== Sus scrofa TMED9, Transmembrane emp24 domain-containing protein 9 [F1S3E0] ==

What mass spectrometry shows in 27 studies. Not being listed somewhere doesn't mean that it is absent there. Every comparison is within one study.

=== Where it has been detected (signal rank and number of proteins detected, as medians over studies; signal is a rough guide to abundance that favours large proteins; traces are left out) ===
- anterior pituitary cells; no. 280 of 6400 (1 study)
- pancreatic ductal organoids; no. 350 of 8300 (1 study)
- pancreas; no. 340 of 6500 (2 studies, 240 to 440)
- granulosa cells; no. 300 of 3100 (1 study)
- lung; no. 480 of 4600 (1 study)
- endometrium; no. 530 of 5100 (1 study)
- pituitary gland; no. 600 of 6400 (1 study)
- liver; no. 520 of 3700 (2 studies, 360 to 690)
- IPEC-J2 cells (Sus scrofa with Salmonella enterica); no. 500 of 2100 (1 study)
- IPEC-J2 cells; no. 540 of 2000 (1 study)
- glomerulus; no. 480 of 1400 (1 study)
- breast; no. 720 of 2200 (1 study)
- lung; no. 1000 of 4200 (2 studies, 660 to 1400)
- airway leukocytes; no. 860 of 2400 (1 study)
- longissimus dorsi muscle; no. 1300 of 5100 (1 study)
- jejunum; no. 1100 of 3500 (1 study)
- kidney; no. 1100 of 3300 (1 study)
- left atrium; no. 1400 of 5200 (1 study)
- artery; no. 940 of 2100 (1 study)
- lung upper lobe; no. 1200 of 2900 (1 study)
- peripheral blood mononuclear cells; no. 1200 of 2800 (1 study)
- lung lower lobe; no. 1300 of 3200 (1 study)
- right atrium; no. 1700 of 5200 (1 study)
- heart left ventricle; no. 1700 of 3500 (1 study)
- distal colon; no. 1700 of 3200 (1 study)
- right ventricle; no. 2300 of 5000 (1 study)
- skeletal muscle; no. 1800 of 3000 (1 study)
- cerebral cortex; no. 2200 of 4600 (1 study)
- left ventricle; no. 2500 of 5000 (1 study)
- proximal colon; no. 2200 of 3500 (1 study)
- caudate nucleus; no. 3000 of 5100 (1 study)

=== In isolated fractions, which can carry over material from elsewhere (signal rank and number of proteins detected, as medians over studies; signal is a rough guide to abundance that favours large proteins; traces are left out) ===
- gastric parietal cells, stimulation-associated vesicles; no. 250 of 2400 (1 study)
- liver, microsomes; no. 270 of 1800 (1 study)
- gastric parietal cells, tubulovesicles; no. 500 of 2400 (1 study)
- liver, microsomes; no. 460 of 1600 (1 study)